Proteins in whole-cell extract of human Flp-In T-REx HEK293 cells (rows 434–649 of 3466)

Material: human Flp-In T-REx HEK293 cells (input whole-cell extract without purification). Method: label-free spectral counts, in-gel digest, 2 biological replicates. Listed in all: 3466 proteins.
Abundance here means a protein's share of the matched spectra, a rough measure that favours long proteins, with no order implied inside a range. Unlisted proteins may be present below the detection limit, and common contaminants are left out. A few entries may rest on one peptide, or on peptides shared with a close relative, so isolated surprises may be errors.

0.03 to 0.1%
• ABCD3 ATP-binding cassette sub-family D member 3
• ABCF1 ATP-binding cassette sub-family F member 1
• ACACA Acetyl-CoA carboxylase 1
• ACADM Medium-chain specific acyl-CoA dehydrogenase, mitochondrial
• ACAT1 Acetyl-CoA acetyltransferase, mitochondrial
• ACIN1 Apoptotic chromatin condensation inducer in the nucleus
• ACOT7 Cytosolic acyl coenzyme A thioester hydrolase
• ACSL3 Fatty acid CoA ligase Acsl3
• ACTBL2 Beta-actin-like protein 2
• ACTN2 Alpha-actinin-2
• ACTR1A Alpha-centractin
• ADAR Double-stranded RNA-specific adenosine deaminase
• ADH5 Alcohol dehydrogenase class-3
• AGL Glycogen debranching enzyme
• AGPS Alkyldihydroxyacetonephosphate synthase, peroxisomal
• ALDH1B1 Aldehyde dehydrogenase X, mitochondrial
• ALDH2 Aldehyde dehydrogenase, mitochondrial
• ALDH7A1 Alpha-aminoadipic semialdehyde dehydrogenase
• ALDH9A1 4-trimethylaminobutyraldehyde dehydrogenase
• AMOT Angiomotin
• ANXA11 Annexin A11
• ANXA2 Annexin A2
• AP1G1 AP-1 complex subunit gamma-1
• AP2A1 AP-2 complex subunit alpha-1
• AP2A2 AP-2 complex subunit alpha-2
• AP3B1 AP-3 complex subunit beta-1
• ARF1 ADP-ribosylation factor 1
• ARF3 ADP-ribosylation factor 3
• ATP1A4 Sodium/potassium-transporting ATPase subunit alpha-4
• ATP2A1 Sarcoplasmic/endoplasmic reticulum calcium ATPase 1
• ATP6V1A V-type proton ATPase catalytic subunit A
• BCLAF1 Bcl-2-associated transcription factor 1
• BUB3 Mitotic checkpoint protein BUB3
• BZW1 eIF5-mimic protein 2
• CAPN1 Calpain-1 catalytic subunit
• CARS1 Cysteine--tRNA ligase, cytoplasmic
• CCAR2 Cell cycle and apoptosis regulator protein 2
• CDC5L Cell division cycle 5-like protein
• CFL1 Cofilin-1
• CHD3 Chromodomain-helicase-DNA-binding protein 3
• COPG2 Coatomer subunit gamma-2
• CTPS1 CTP synthase 1
• CTTN Src substrate cortactin
• CUL2 Cullin-2
• CYFIP2 Cytoplasmic FMR1-interacting protein 2
• DARS2 Aspartate--tRNA ligase, mitochondrial
• DBN1 Drebrin
• DDX19A ATP-dependent RNA helicase DDX19A
• DDX19B ATP-dependent RNA helicase DDX19B
• DDX23 Probable ATP-dependent RNA helicase DDX23
• DDX42 ATP-dependent RNA helicase DDX42
• DHX16 Pre-mRNA-splicing factor ATP-dependent RNA helicase DHX16
• DIAPH1 Protein diaphanous homolog 1
• DLAT Dihydrolipoyllysine-residue acetyltransferase component of pyruvate dehydrogenase complex, mitochondrial
• DNAJC7 DnaJ homolog subfamily C member 7
• DOCK7 Dedicator of cytokinesis protein 7
• ECHS1 Enoyl-CoA hydratase, mitochondrial
• EIF2A Eukaryotic translation initiation factor 2A
• EIF3E Eukaryotic translation initiation factor 3 subunit E
• EIF3F Eukaryotic translation initiation factor 3 subunit F
• EIF3I Eukaryotic translation initiation factor 3 subunit I
• EIF4G3 Eukaryotic translation initiation factor 4 gamma 3
• ELP1 Elongator complex protein 1
• EMC1 ER membrane protein complex subunit 1
• EML4 Echinoderm microtubule-associated protein-like 4
• ENAH Protein enabled homolog
• FANCI Fanconi anemia group I protein
• FARSA Phenylalanine--tRNA ligase alpha subunit
• FEN1 Flap endonuclease 1
• FLII Protein flightless-1 homolog
• FUS RNA-binding protein FUS
• G3BP1 Ras GTPase-activating protein-binding protein 1
• GBF1 Golgi-specific brefeldin A-resistance guanine nucleotide exchange factor 1
• GLO1 Lactoylglutathione lyase
• GOLGB1 Golgin subfamily B member 1
• GOT1 Aspartate aminotransferase, cytoplasmic
• GSPT2 Eukaryotic peptide chain release factor GTP-binding subunit ERF3B
• GSTP1 Glutathione S-transferase P
• GTF3C1 General transcription factor 3C polypeptide 1
• H2AC1 Histone H2A type 1-A
• H2AC11 Histone H2A type 1
• H2AC12 Histone H2A type 1-H
• H2AC14 Histone H2A type 1-J
• H2AC18 Histone H2A type 2-A
• H2AC20 Histone H2A type 2-C
• H2AC6 Histone H2A type 1-C
• H2AJ Histone H2A.J
• H2AX Histone H2AX
• H2BC1 Histone H2B type 1-A
• HADHB Trifunctional enzyme subunit beta, mitochondrial
• HBS1L HBS1-like protein
• HDAC1 Histone deacetylase 1
• HNRNPCL1 Heterogeneous nuclear ribonucleoprotein C-like 1
• HNRNPCL2 Heterogeneous nuclear ribonucleoprotein C-like 2
• HNRNPCL3 Heterogeneous nuclear ribonucleoprotein C-like 3
• HNRNPCL4 Heterogeneous nuclear ribonucleoprotein C-like 4
• HPRT1 Hypoxanthine-guanine phosphoribosyltransferase
• HSPA6 Heat shock 70 kDa protein 6
• HSPA7 Putative heat shock 70 kDa protein 7
• HTATSF1 17S U2 SnRNP complex component HTATSF1
• IDE Insulin-degrading enzyme
• IGF2BP3 Insulin-like growth factor 2 mRNA-binding protein 3
• IGF2R Cation-independent mannose-6-phosphate receptor
• IQGAP2 Ras GTPase-activating-like protein IQGAP2
• KHDRBS1 KH domain-containing, RNA-binding, signal transduction-associated protein 1
• KPNA2 Importin subunit alpha-1
• LAP3 Cytosol aminopeptidase
• LBR Delta(14)-sterol reductase LBR
• LETM1 Mitochondrial proton/calcium exchanger protein
• LMNA Prelamin-A/C
• LMNB2 Lamin-B2
• LRBA Lipopolysaccharide-responsive and beige-like anchor protein
• LRRC47 Leucine-rich repeat-containing protein 47
• MCCC2 Methylcrotonoyl-CoA carboxylase beta chain, mitochondrial
• MTA2 Metastasis-associated protein MTA2
• MTHFD1L Monofunctional C1-tetrahydrofolate synthase, mitochondrial
• NAMPT Nicotinamide phosphoribosyltransferase
• NCBP1 Nuclear cap-binding protein subunit 1
• NME1 Nucleoside diphosphate kinase A
• NME2 Nucleoside diphosphate kinase B
• NOLC1 Nucleolar and coiled-body phosphoprotein 1
• NOMO1 BOS complex subunit NOMO1
• NOMO2 BOS complex subunit NOMO2
• NOMO3 BOS complex subunit NOMO3
• NPM1 Nucleophosmin
• NSF Vesicle-fusing ATPase
• NSUN2 RNA cytosine C(5)-methyltransferase NSUN2
• NUDC Nuclear migration protein nudC
• NUP210 Nuclear pore membrane glycoprotein 210
• OLA1 Obg-like ATPase 1
• OSBP Oxysterol-binding protein 1
• PAFAH1B1 Platelet-activating factor acetylhydrolase IB subunit beta
• PCBP1 Poly(rC)-binding protein 1
• PDHB Pyruvate dehydrogenase E1 component subunit beta, mitochondrial
• PDIA6 Protein disulfide-isomerase A6
• PDS5A Sister chromatid cohesion protein PDS5 homolog A
• PDS5B Sister chromatid cohesion protein PDS5 homolog B
• PFN1 Profilin-1
• PGK2 Phosphoglycerate kinase 2
• PHB1 Prohibitin 1
• PLAA Phospholipase A-2-activating protein
• PLRG1 Pleiotropic regulator 1
• PNP Purine nucleoside phosphorylase
• PNPT1 Polyribonucleotide nucleotidyltransferase 1, mitochondrial
• POLA1 DNA polymerase alpha catalytic subunit
• POLD1 DNA polymerase delta catalytic subunit
• POLR2A DNA-directed RNA polymerase II subunit RPB1
• POLR2B DNA-directed RNA polymerase II subunit RPB2
• PPIA Peptidyl-prolyl cis-trans isomerase A
• PPIB Peptidyl-prolyl cis-trans isomerase B
• PPP1CA Serine/threonine-protein phosphatase PP1-alpha catalytic subunit
• PPP1CB Serine/threonine-protein phosphatase PP1-beta catalytic subunit
• PPP1CC Serine/threonine-protein phosphatase PP1-gamma catalytic subunit
• PPP6R3 Serine/threonine-protein phosphatase 6 regulatory subunit 3
• PRDX3 Thioredoxin-dependent peroxide reductase, mitochondrial
• PRDX4 Peroxiredoxin-4
• PREP Prolyl endopeptidase
• PRKCSH Glucosidase 2 subunit beta
• PRPF6 Pre-mRNA-processing factor 6
• PRPS2 Ribose-phosphate pyrophosphokinase 2
• PSMB5 Proteasome subunit beta type-5
• PSMC3 26S proteasome regulatory subunit 6A
• PSMC4 26S proteasome regulatory subunit 6B
• PSMC5 26S proteasome regulatory subunit 8
• PSMD12 26S proteasome non-ATPase regulatory subunit 12
• PSMD13 26S proteasome non-ATPase regulatory subunit 13
• RAB10 Ras-related protein Rab-10
• RAB1A Ras-related protein Rab-1A
• RAB1B Ras-related protein Rab-1B
• RAD21 Double-strand-break repair protein rad21 homolog
• RANGAP1 Ran GTPase-activating protein 1
• RBBP4 Histone-binding protein RBBP4
• RBBP7 Histone-binding protein RBBP7
• RBM25 RNA-binding protein 25
• RGPD3 RanBP2-like and GRIP domain-containing protein 3
• RNPEP Aminopeptidase B
• RRM1 Ribonucleoside-diphosphate reductase large subunit
• SAFB2 Scaffold attachment factor B2
• SCRIB Protein scribble homolog
• SEC23A Protein transport protein Sec23A
• SEC63 Translocation protein SEC63 homolog
• SLC16A1 Monocarboxylate transporter 1
• SLC1A5 Neutral amino acid transporter B(0)
• SLC3A2 Amino acid transporter heavy chain SLC3A2
• SMARCA4 SWI/SNF-related matrix-associated actin-dependent regulator of chromatin subfamily A member 4
• SMARCC1 SWI/SNF complex subunit SMARCC1
• SMU1 WD40 repeat-containing protein SMU1
• SNRNP70 U1 small nuclear ribonucleoprotein 70 kDa
• SNX2 Sorting nexin-2
• SRP68 Signal recognition particle subunit SRP68
• SRPK1 SRSF protein kinase 1
• STRBP Spermatid perinuclear RNA-binding protein
• STT3A Dolichyl-diphosphooligosaccharide--protein glycosyltransferase subunit STT3A
• SUPT16H FACT complex subunit SPT16
• SYMPK Symplekin
• TCOF1 Treacle protein
• TFRC Transferrin receptor protein 1
• THRAP3 Thyroid hormone receptor-associated protein 3
• TNPO3 Transportin-3
• TOP1 DNA topoisomerase 1
• TRIM25 E3 ubiquitin/ISG15 ligase TRIM25
• U2AF2 Splicing factor U2AF 65 kDa subunit
• UBA2 SUMO-activating enzyme subunit 2
• UBAP2L Ubiquitin-associated protein 2-like
• UQCRC2 Cytochrome b-c1 complex subunit 2, mitochondrial
• USP24 Ubiquitin carboxyl-terminal hydrolase 24
• USP5 Ubiquitin carboxyl-terminal hydrolase 5
• USP9Y Ubiquitin carboxyl-terminal hydrolase 9Y
• VDAC3 Non-selective voltage-gated ion channel VDAC3
• WARS1 Tryptophan--tRNA ligase, cytoplasmic
• WDR44 WD repeat-containing protein 44
• YBX1 Y-box-binding protein 1
• YWHAB 14-3-3 protein beta/alpha
• YWHAG 14-3-3 protein gamma
• YWHAQ 14-3-3 protein theta
• ZFR Zinc finger RNA-binding protein